# Oryza sativa 40S ribosomal protein S12 (OSJNBa0016A21.128-2) [Q0D7N0]

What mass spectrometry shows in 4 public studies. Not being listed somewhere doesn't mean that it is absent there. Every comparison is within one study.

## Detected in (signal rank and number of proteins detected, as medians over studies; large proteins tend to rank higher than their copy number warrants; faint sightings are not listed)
  seedling [#180 of 4200 (1 study)]
  cultured cells [#160 of 1900 (1 study)]
  seed [#880 of 6000 (1 study)]
  leaf [#770 of 4600 (2 studies, 280 to 1300)]

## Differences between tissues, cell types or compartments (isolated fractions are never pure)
  seed vs leaf [Oryza sativa]: 1.7x higher (n=3)